Rattus norvegicus Rnf7 (Ring finger protein 7)

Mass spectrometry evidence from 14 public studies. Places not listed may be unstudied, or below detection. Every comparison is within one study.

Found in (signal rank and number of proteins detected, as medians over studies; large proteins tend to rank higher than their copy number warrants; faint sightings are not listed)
- PC12 cells — #1500 of 3900 (1 study)
- testis — #2000 of 5600 (1 study)
- heart — #1900 of 4500 (2 studies, 1400 to 2300)
- right atrium — #2300 of 5700 (1 study)
- right ventricle — #2200 of 5300 (1 study)
- lung — #2700 of 7600 (2 studies, 2300 to 3100)
- left atrium — #2400 of 5600 (1 study)
- left ventricle — #2400 of 5400 (1 study)
- frontal cortex — #2200 of 4800 (1 study)
- skeletal muscle — #1900 of 3400 (1 study)
- bone marrow mesenchymal stromal cells — #3100 of 7300 (1 study)
- heart primordium — #3200 of 7200 (1 study)
- primitive heart tube — #3300 of 7100 (1 study)
- thymus — #2400 of 3800 (1 study)
- hippocampus — #3500 of 6800 (2 studies, 1400 to 5500)
- medial amygdala — #3200 of 4500 (1 study)
- kidney — #4200 of 6500 (2 studies, 3500 to 5000)

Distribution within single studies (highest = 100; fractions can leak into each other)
- testis 100, skeletal muscle 91, lung 45, kidney 38

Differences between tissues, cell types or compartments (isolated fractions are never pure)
- leg muscle vs kidney [Rattus norvegicus]: 2.6-fold higher (n=4)
- testis vs kidney [Rattus norvegicus]: 2.7-fold higher (n=4)